## CPNE1, C2 domain-containing protein in Felis catus

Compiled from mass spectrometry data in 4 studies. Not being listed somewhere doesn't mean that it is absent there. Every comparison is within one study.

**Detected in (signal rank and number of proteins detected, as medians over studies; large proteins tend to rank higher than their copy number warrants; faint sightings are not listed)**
• connective tissue; rank 180 of 1800 (1 study)
• brain; rank 570 of 1300 (1 study)
• oocytes; rank 1000 of 3200 (1 study)
• renal medulla; rank 910 of 2400 (1 study)
• renal cortex; rank 1200 of 2600 (1 study)